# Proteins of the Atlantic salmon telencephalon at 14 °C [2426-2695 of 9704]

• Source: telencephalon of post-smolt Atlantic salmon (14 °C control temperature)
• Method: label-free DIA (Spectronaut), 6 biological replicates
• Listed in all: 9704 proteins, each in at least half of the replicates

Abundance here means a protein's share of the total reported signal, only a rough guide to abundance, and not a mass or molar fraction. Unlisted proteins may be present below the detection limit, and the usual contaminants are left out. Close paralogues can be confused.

| gene | name | abundance (ppm) | found in |
| --- | --- | --- | --- |
| LOC106593519 | cGMP-dependent 3',5'-cyclic phosphodiesterase-like | 40 | 6/6 |
| LOC106578663 | Protein CDV3 homolog | 40 | 6/6 |
| LOC106584046 | dimethylargininase | 40 | 6/6 |
| ATPD | ATP synthase F1 subunit delta | 40 | 6/6 |
| LOC106610436 | Zinc finger protein 638-like isoform X1 | 40 | 6/6 |
| LOC106575763 | Arf-GAP with GTPase, ANK repeat and PH domain-containing protein 1 | 40 | 6/6 |
| mtx1 | Metaxin | 40 | 6/6 |
| LOC106607316 | Tubulin gamma chain | 40 | 6/6 |
| PICK1 | PRKCA-binding protein | 40 | 6/6 |
| LNPB | Endoplasmic reticulum junction formation protein lunapark | 40 | 6/6 |
| LOC106606123 | Collagen alpha-1(XIV) chain-like | 40 | 4/6 |
| LOC106573090 | Collagen alpha-1(XIV) chain-like | 40 | 6/6 |
| LOC106576932 | Heat shock 70 kDa protein 12A-like isoform X1 | 40 | 6/6 |
| LOC106592521 | Electrogenic sodium bicarbonate cotransporter 1-like | 40 | 6/6 |
| LOC106573416 | selenide, water dikinase | 40 | 6/6 |
| LOC106612648 | ARF GTPase-activating protein GIT1-like isoform X1 | 40 | 6/6 |
| RL3 | 60S ribosomal protein L3 | 40 | 6/6 |
| LOC100380636 | 5'-3' exoribonuclease | 40 | 6/6 |
| LOC106563801 | Coronin | 40 | 6/6 |
| PECI | Enoyl-CoA delta isomerase 2, mitochondrial-like isoform X1 | 40 | 6/6 |
| ktn1 | Kinectin isoform X1 | 40 | 6/6 |
| LOC106590456 | Disco-interacting protein 2 homolog C-like | 40 | 6/6 |
| LOC100194709 | Plectin isoform X1 | 40 | 6/6 |
| rpl32 | 60S ribosomal protein L32 | 40 | 6/6 |
| LOC106608606 | protein-tyrosine-phosphatase | 40 | 6/6 |
| LOC106572089 | Minor histocompatibility antigen H13-like isoform X1 | 40 | 6/6 |
| LOC106607815 | Probable N-acetyltransferase CML1 isoform X1 | 40 | 6/6 |
| LOC106590310 | Late secretory pathway protein AVL9 homolog isoform X1 | 40 | 6/6 |
| LOC106589392 | ATPase family AAA domain-containing protein 1-B | 40 | 6/6 |
| LOC106592647 | Enoyl-CoA delta isomerase 1, mitochondrial-like | 40 | 6/6 |
| MEMO1 | Protein MEMO1 | 40 | 6/6 |
| dnajb4 | DnaJ homolog subfamily B member 4 isoform X1 | 40 | 6/6 |
| LOC106591099 | Uncharacterized protein LOC106591099 isoform X1 | 40 | 6/6 |
| LOC106577756 | Ephrin-B3-like | 40 | 6/6 |
| LOC100380723 | Exportin-1 | 40 | 6/6 |
| LOC106591177 | ubiquitinyl hydrolase 1 | 40 | 6/6 |
| LOC106572208 | Nuclease-sensitive element-binding protein 1-like isoform X1 | 40 | 6/6 |
| LOC106603518 | Clathrin heavy chain | 40 | 6/6 |
| LOC106569075 | Tenascin-R-like isoform X1 | 39 | 6/6 |
| LOC106573051 | Coiled-coil domain-containing protein 136-like isoform X1 | 39 | 6/6 |
| grm8 | Metabotropic glutamate receptor 8 | 39 | 6/6 |
| LOC106575792 | Kalirin-like | 39 | 6/6 |
| ddx6 | RNA helicase | 39 | 6/6 |
| BCCIP | Protein BCCIP homolog | 39 | 6/6 |
| gnas | Guanine nucleotide-binding protein G(S) subunit alpha isoform X1 | 39 | 6/6 |
| LOC106572092 | Inositol 1,4,5-trisphosphate receptor | 39 | 5/6 |
| LOC106584919 | Neurofilament medium polypeptide-like | 39 | 6/6 |
| LOC106613675 | Myeloid-derived growth factor-like | 39 | 6/6 |
| ppp2r5d | Serine/threonine protein phosphatase 2A regulatory subunit | 39 | 6/6 |
| LOC106584278 | Peroxiredoxin-6 | 39 | 6/6 |
| LOC106604675 | Ankyrin repeat domain-containing protein 13D-like isoform X1 | 39 | 6/6 |
| LOC106565191 | Glutaredoxin-1 | 39 | 6/6 |
| LOC106565669 | Guanine nucleotide-binding protein G(K) subunit alpha-like | 39 | 6/6 |
| dmxl1 | DmX-like protein 1 isoform X1 | 39 | 6/6 |
| sfrs6 | Splicing factor, arginine/serine-rich 6 isoform X1 | 39 | 6/6 |
| LOC106560331 | Glutamine synthetase | 39 | 6/6 |
| LOC106604348 | Glutamate receptor 1-like | 39 | 6/6 |
| LOC106574979 | Dystrophin-like | 39 | 6/6 |
| LOC106562676 | Phosphatidylinositol transfer protein beta isoform-like isoform X2 | 39 | 6/6 |
| LOC106571626 | Disks large-associated protein 2-like isoform X1 | 39 | 6/6 |
| tmm49 | Transmembrane protein 49 isoform X1 | 39 | 6/6 |
| LOC106584740 | cAMP-regulated phosphoprotein 19-like | 39 | 6/6 |
| LOC106606775 | Rap1 GTPase-GDP dissociation stimulator 1-like | 39 | 6/6 |
| LOC106566046 | F-actin-capping protein subunit alpha | 39 | 6/6 |
| LOC106613246 | Programmed cell death protein 10-like | 39 | 6/6 |
| tkfc | Triokinase/FMN cyclase | 39 | 6/6 |
| ufc1 | Ubiquitin-fold modifier-conjugating enzyme 1 | 39 | 6/6 |
| LOC106580346 | S-adenosylmethionine synthase | 39 | 6/6 |
| GSTA3 | glutathione transferase | 39 | 6/6 |
| LOC106577354 | Serine/threonine-protein phosphatase 2A 55 kDa regulatory subunit B | 39 | 6/6 |
| LOC106563550 | Guanine nucleotide-binding protein subunit gamma | 39 | 6/6 |
| SYLC | leucine--tRNA ligase | 39 | 6/6 |
| sec23a | Protein transport protein SEC23 | 39 | 6/6 |
| LOC106569753 | Far upstream element-binding protein 1-like isoform X1 | 39 | 6/6 |
| LOC100136447 | C type lectin receptor B | 39 | 6/6 |
| pfdn5 | Prefoldin subunit 5 isoform X1 | 39 | 6/6 |
| LOC106600565 | Calcium-binding mitochondrial carrier protein SCaMC-1-like | 39 | 6/6 |
| LOC106602935 | calcium/calmodulin-dependent protein kinase | 39 | 6/6 |
| kiaa0196 | WASH complex subunit 5 | 39 | 6/6 |
| LOC106579570 | Regulating synaptic membrane exocytosis protein 2-like isoform X1 | 39 | 6/6 |
| sec23b | Protein transport protein SEC23 | 39 | 6/6 |
| LOC106589412 | Protein transport protein Sec24C-like isoform X1 | 39 | 6/6 |
| LOC106607831 | EH domain-containing protein 3 isoform X1 | 39 | 6/6 |
| LOC106581314 | Phenylalanine--tRNA ligase beta subunit | 39 | 6/6 |
| CB032 | CB1 cannabinoid receptor-interacting protein 1 | 39 | 6/6 |
| LOC106584400 | UBX domain-containing protein 6-like | 39 | 6/6 |
| LOC106577008 | Bifunctional 3'-phosphoadenosine 5'-phosphosulfate synthase 2-like | 38 | 6/6 |
| MT-ND5 | NADH-ubiquinone oxidoreductase chain 5 | 38 | 6/6 |
| LOC106602758 | Leucine-rich repeat transmembrane neuronal protein 1-like | 38 | 6/6 |
| adar | Double-stranded RNA-specific adenosine deaminase | 38 | 6/6 |
| PGS2 | Decorin | 38 | 6/6 |
| ppa1 | inorganic diphosphatase | 38 | 6/6 |
| LOC106607442 | Adenylosuccinate lyase | 38 | 6/6 |
| LOC106566295 | Breakpoint cluster region protein-like isoform X1 | 38 | 6/6 |
| LOC106590177 | Nuclear receptor-binding protein 2-like | 38 | 6/6 |
| alg6 | Alpha-1,3-glucosyltransferase | 38 | 6/6 |
| LOC106566785 | Inosine-5'-monophosphate dehydrogenase | 38 | 6/6 |
| LOC106572832 | Phosphoinositide phospholipase C | 38 | 6/6 |
| LOC106594851 | Vacuolar protein-sorting-associated protein 36-like | 38 | 6/6 |
| lrrc2 | Leucine rich repeat containing 40 | 38 | 6/6 |
| LOC106589130 | Protein LYRIC-like isoform X1 | 38 | 6/6 |
| LOC106605423 | NAC-alpha domain-containing protein 1-like | 38 | 6/6 |
| fdxr | NADPH:adrenodoxin oxidoreductase, mitochondrial | 38 | 6/6 |
| LOC106580492 | AP-3 complex subunit mu-2-like isoform X1 | 38 | 6/6 |
| cpne2 | Copine-2 isoform X1 | 38 | 6/6 |
| LOC106562517 | Tumor suppressor p53-binding protein 1-like isoform X1 | 38 | 6/6 |
| HNRL1 | Heterogeneous nuclear ribonucleoprotein U-like protein 1 | 38 | 6/6 |
| LOC106567578 | Adapter molecule crk-like | 38 | 6/6 |
| LOC106575442 | Glycogenin-1-like isoform X1 | 38 | 6/6 |
| coq5 | 2-methoxy-6-polyprenyl-1,4-benzoquinol methylase, mitochondrial | 38 | 6/6 |
| LOC106560288 | Plasminogen activator inhibitor 1 RNA-binding protein-like isoform X1 | 38 | 6/6 |
| LOC106602974 | Ras-related protein Rab-1B-like | 38 | 6/6 |
| LOC106564825 | Striatin-like isoform X1 | 38 | 6/6 |
| LOC106611231 | Protein transport protein SEC23 | 38 | 6/6 |
| LOC106575122 | Neural cell adhesion molecule 2-like isoform X1 | 38 | 6/6 |
| LOC106584976 | RNA-binding protein EWS-like isoform X1 | 38 | 6/6 |
| LOC106610975 | Protein phosphatase 1A-like isoform X1 | 38 | 6/6 |
| PFD2 | Prefoldin subunit 2 | 38 | 6/6 |
| LOC106610489 | Catenin delta-1-like | 38 | 6/6 |
| LOC106567975 | Active breakpoint cluster region-related protein-like isoform X1 | 38 | 6/6 |
| vps52 | Vacuolar protein sorting-associated protein 52 homolog | 38 | 6/6 |
| LOC106607244 | Phosphoinositide phospholipase C | 38 | 6/6 |
| lyrm4a | LYR motif-containing protein 4A | 38 | 6/6 |
| LOC106577401 | Transcription factor A, mitochondrial-like | 38 | 6/6 |
| mtif2 | Translation initiation factor IF-2, mitochondrial | 38 | 6/6 |
| gnai2 | Guanine nucleotide-binding protein G(I) subunit alpha-2 isoform X1 | 38 | 6/6 |
| LOC106604228 | Heat shock 70 kDa protein 4-like isoform X1 | 38 | 6/6 |
| parp1 | Poly [ADP-ribose] polymerase | 38 | 6/6 |
| LOC106581042 | Vacuolar protein sorting-associated protein 53 homolog | 38 | 6/6 |
| SAP18 | Histone deacetylase complex subunit SAP18 | 38 | 6/6 |
| LOC106570087 | CUGBP Elav-like family member 3 isoform X1 | 38 | 6/6 |
| LOC106603067 | MAP7 domain-containing protein 2-like isoform X1 | 38 | 6/6 |
| LOC106571580 | ADP-ribosylation factor 6 | 38 | 6/6 |
| LOC106570648 | Serine/arginine-rich splicing factor 4-like | 38 | 6/6 |
| LOC100380756 | Carboxylic ester hydrolase | 38 | 6/6 |
| LOC106579938 | Malectin-like | 38 | 6/6 |
| LOC106606250 | 39S ribosomal protein L12, mitochondrial-like isoform X1 | 37 | 6/6 |
| LOC106611318 | Syntaxin-binding protein 5-like isoform X1 | 37 | 6/6 |
| LOC106585454 | Protein SET-like | 37 | 6/6 |
| LOC106565993 | Nascent polypeptide-associated complex subunit alpha, muscle-specific form-like isoform X1 | 37 | 6/6 |
| LOC106564899 | Nascent polypeptide-associated complex subunit alpha, muscle-specific form-like | 37 | 6/6 |
| rab1a | Ras-related protein Rab-1A isoform X1 | 37 | 6/6 |
| LOC106596806 | GTP-binding protein Rheb-like | 37 | 6/6 |
| LOC106576022 | Serine-threonine kinase receptor-associated protein-like | 37 | 6/6 |
| SNX3 | Sorting nexin-3 | 37 | 6/6 |
| LOC106587244 | Tight junction protein ZO-1-like isoform X1 | 37 | 6/6 |
| rrp12 | RRP12-like protein isoform X1 | 37 | 6/6 |
| TMM93 | ER membrane protein complex subunit 6 | 37 | 6/6 |
| ISCU | Iron-sulfur cluster assembly enzyme ISCU, mitochondrial | 37 | 6/6 |
| coq6 | Ubiquinone biosynthesis monooxygenase COQ6, mitochondrial | 37 | 6/6 |
| hexdc | beta-N-acetylhexosaminidase | 37 | 6/6 |
| LOC106604099 | DNA helicase | 37 | 6/6 |
| ppap2b | Lipid phosphate phosphohydrolase 3 isoform X1 | 37 | 6/6 |
| unc45a | Protein unc-45 homolog A | 37 | 6/6 |
| ddx3x | RNA helicase | 37 | 6/6 |
| gss | Glutathione synthetase | 37 | 6/6 |
| LOC106583688 | Vesicle-associated membrane protein-associated protein B-like | 37 | 6/6 |
| LOC106606496 | Coronin | 37 | 6/6 |
| stk39 | non-specific serine/threonine protein kinase | 37 | 6/6 |
| LOC106601254 | Protein TANC2-like isoform X1 | 37 | 6/6 |
| PDLI1 | PDZ and LIM domain protein 1 | 37 | 6/6 |
| LOC106568363 | Short-chain specific acyl-CoA dehydrogenase, mitochondrial-like | 37 | 6/6 |
| LOC106599303 | Contactin-associated protein-like 2 | 37 | 6/6 |
| LOC106587369 | ER membrane protein complex subunit 8-like | 37 | 6/6 |
| apip | Methylthioribulose-1-phosphate dehydratase | 37 | 6/6 |
| ARPC3 | Actin-related protein 2/3 complex subunit 3 | 37 | 6/6 |
| rab30 | Ras-related protein Rab-30 | 37 | 6/6 |
| LOC106583613 | Plectin-like isoform X1 | 37 | 6/6 |
| LOC106603930 | Rabankyrin-5-like isoform X1 | 37 | 6/6 |
| LOC106563448 | Spectrin beta chain | 37 | 6/6 |
| xylb | Xylulose kinase | 37 | 6/6 |
| LOC106564662 | BUB3-interacting and GLEBS motif-containing protein ZNF207-like isoform X1 | 37 | 6/6 |
| LOC106583630 | aminoacyl-tRNA hydrolase | 37 | 6/6 |
| LOC106590382 | LIM zinc-binding domain-containing Nebulette-like | 37 | 6/6 |
| VPS36 | Vacuolar protein-sorting-associated protein 36 | 37 | 6/6 |
| LOC100136539 | Glycerol-3-phosphate dehydrogenase | 37 | 6/6 |
| LOC106567112 | Tyrosine-protein kinase | 37 | 6/6 |
| baiap3 | BAI1-associated protein 3 | 37 | 6/6 |
| LOC106588671 | DNA topoisomerase 2 | 37 | 6/6 |
| LOC106563906 | Cell adhesion molecule 2-like | 37 | 6/6 |
| LOC106582661 | Poly(RC)-binding protein 2-like isoform X1 | 37 | 6/6 |
| LOC106566713 | Glycerol-3-phosphate dehydrogenase | 37 | 6/6 |
| LOC106612856 | NAD(+) hydrolase SARM1 | 37 | 6/6 |
| prps1 | ribose-phosphate diphosphokinase | 37 | 6/6 |
| LOC106572070 | GRIP1-associated protein 1-like isoform X1 | 37 | 6/6 |
| LOC106570522 | 3-hydroxyisobutyrate dehydrogenase | 37 | 6/6 |
| CLIC4 | Chloride intracellular channel protein | 37 | 6/6 |
| LOC106572833 | Glutamate receptor | 37 | 6/6 |
| scfd1 | Sec1 family domain-containing protein 1 | 37 | 6/6 |
| LOC106604513 | H/ACA ribonucleoprotein complex subunit | 37 | 6/6 |
| LOC106573753 | Purine nucleoside phosphorylase | 37 | 6/6 |
| LOC106608653 | Coronin | 37 | 6/6 |
| CATK | Cathepsin K | 37 | 4/6 |
| LOC106603897 | Ribonucloprotein | 37 | 6/6 |
| LOC106566304 | Laminin subunit alpha-5-like | 37 | 6/6 |
| alg11 | GDP-Man:Man(3)GlcNAc(2)-PP-Dol alpha-1,2-mannosyltransferase | 37 | 6/6 |
| LOC106613627 | Regulator of nonsense transcripts 1-like isoform X1 | 37 | 6/6 |
| RL35 | 60S ribosomal protein L35 | 37 | 6/6 |
| LOC106611329 | Microtubule-associated protein RP/EB family member 3-like | 37 | 6/6 |
| LOC106613802 | Guanine nucleotide-binding protein subunit alpha-11 isoform X2 | 37 | 6/6 |
| LOC106596021 | non-specific serine/threonine protein kinase | 37 | 6/6 |
| LOC106573603 | Protein Dos-like isoform X1 | 36 | 6/6 |
| LOC106613023 | Cell adhesion molecule 1-like isoform X2 | 36 | 6/6 |
| LOC106595560 | mannosyl-glycoprotein endo-beta-N-acetylglucosaminidase | 36 | 6/6 |
| LOC106590001 | Dihydrolipoyllysine-residue succinyltransferase component of 2-oxoglutarate dehydrogenase complex, mitochondrial | 36 | 6/6 |
| LOC106576070 | Non-muscle caldesmon-like isoform X1 | 36 | 6/6 |
| LOC106590866 | Protein CutA homolog | 36 | 6/6 |
| RBBP9 | Retinoblastoma-binding protein 9 | 36 | 6/6 |
| LOC106595674 | Ankyrin-2-like | 36 | 6/6 |
| LOC106613009 | CD166 antigen homolog A-like isoform X1 | 36 | 6/6 |
| LOC106563484 | Guanine nucleotide-binding protein subunit gamma | 36 | 6/6 |
| LOC106577496 | Actin-binding LIM protein 2-like isoform X1 | 36 | 6/6 |
| nagk | N-acetyl-D-glucosamine kinase | 36 | 6/6 |
| LOC106607701 | Ubiquitin-conjugating enzyme E2 D4-like isoform X1 | 36 | 6/6 |
| LOC106591672 | Probable cationic amino acid transporter | 36 | 6/6 |
| LOC106577878 | Ubiquitin carboxyl-terminal hydrolase | 36 | 6/6 |
| LOC106610245 | Ovochymase-2-like isoform X1 | 36 | 5/6 |
| LOC106581904 | NADH dehydrogenase [ubiquinone] flavoprotein 3, mitochondrial | 36 | 6/6 |
| camlg | Calcium signal-modulating cyclophilin ligand | 36 | 6/6 |
| LOC106573635 | Large neutral amino acids transporter small subunit 1-like | 36 | 6/6 |
| LOC106576073 | Dedicator of cytokinesis protein 4-like isoform X1 | 36 | 6/6 |
| LOC106609072 | Sodium/potassium/calcium exchanger 2-like isoform X1 | 36 | 6/6 |
| LOC106573570 | Tubulin polymerization-promoting protein-like | 36 | 6/6 |
| LOC106579417 | t-SNARE domain-containing protein 1-like | 36 | 6/6 |
| TYPX | Nucleoredoxin | 36 | 6/6 |
| LOC106563461 | Ribosomal protein S6 kinase | 36 | 6/6 |
| LOC106568504 | Cell cycle and apoptosis regulator protein 2-like | 36 | 6/6 |
| LOC106579638 | Guanine nucleotide-binding protein G(Olf) subunit alpha-like isoform X1 | 36 | 6/6 |
| LOC106574196 | Vesicle-associated membrane protein 1-like | 36 | 6/6 |
| LOC106605470 | Calbindin | 36 | 6/6 |
| LOC106566293 | DnaJ homolog subfamily C member 5-like | 36 | 6/6 |
| LOC106571155 | Prolyl endopeptidase | 36 | 6/6 |
| LOC106600683 | ribose-5-phosphate isomerase | 36 | 6/6 |
| LOC106567767 | Non-POU domain-containing octamer-binding protein-like isoform X1 | 36 | 6/6 |
| LOC106592944 | Beta-2-microglobulin | 36 | 6/6 |
| pfdn2 | Prefoldin subunit 2 isoform X1 | 36 | 6/6 |
| LOC106561907 | Src substrate cortactin-like isoform X1 | 36 | 6/6 |
| LOC106568861 | 1-acyl-sn-glycerol-3-phosphate acyltransferase | 36 | 6/6 |
| LOC106576618 | Peptide-methionine (R)-S-oxide reductase | 36 | 6/6 |
| LOC106608971 | Nucleolar protein 10 | 36 | 6/6 |
| LOC106580677 | NADPH--cytochrome P450 reductase | 36 | 6/6 |
| LOC106590151 | 39S ribosomal protein L15, mitochondrial | 36 | 6/6 |
| LOC106590188 | Leucine zipper transcription factor-like protein 1 | 36 | 6/6 |
| LOC106585073 | Fumarylacetoacetate hydrolase domain-containing protein 2-like isoform X1 | 36 | 6/6 |
| LOC100196669 | S100 calcium binding protein V2-like | 36 | 6/6 |
| LOC106579667 | Microtubule-associated protein | 36 | 6/6 |
| LOC106600402 | Peroxiredoxin-1-like | 36 | 6/6 |
| LOC106582306 | Signal transducing adapter molecule 2-like | 36 | 6/6 |
| LOC106570323 | ATP-binding cassette sub-family F member 1-like | 36 | 6/6 |
| LOC106580647 | Ubiquilin-4-like | 36 | 6/6 |
| LOC106587268 | B-cadherin-like | 36 | 6/6 |
| LOC106605800 | Collagen alpha-1(XIV) chain-like | 36 | 4/6 |
| LOC106567868 | Connector enhancer of kinase suppressor of ras 2-like isoform X1 | 36 | 6/6 |
| LOC106570670 | Phosphatidylinositide phosphatase SAC1-B | 36 | 6/6 |
| LOC106573384 | Hypoxanthine phosphoribosyltransferase | 36 | 6/6 |
| LOC106572068 | Plexin A3 isoform X1 | 36 | 6/6 |
| LOC106569642 | small monomeric GTPase | 36 | 6/6 |
| LOC106592324 | Annexin | 36 | 6/6 |
| LOC106607285 | DnaJ homolog subfamily C member 7-like isoform X1 | 36 | 6/6 |
| LOC106566329 | Synaptophysin-like | 36 | 6/6 |
| LOC106571124 | non-specific serine/threonine protein kinase | 36 | 6/6 |
| LOC106612087 | UBX domain-containing protein 1-like | 36 | 6/6 |
| LOC106596430 | Guanine nucleotide-binding protein G(Olf) subunit alpha-like | 36 | 6/6 |
| LOC106601353 | Choline transporter-like protein | 36 | 6/6 |
| LOC106609700 | Ras-related protein Rab-8B | 36 | 6/6 |
| LOC106560819 | N-terminal EF-hand calcium-binding protein 2-like isoform X1 | 36 | 6/6 |
| LOC106605745 | Myosin-10-like | 36 | 6/6 |
| vwa8 | von Willebrand factor A domain-containing protein 8 | 36 | 6/6 |
| LOC106603050 | Transgelin-3-like | 36 | 6/6 |
| LOC101448018 | Eukaryotic translation initiation factor 5A | 36 | 6/6 |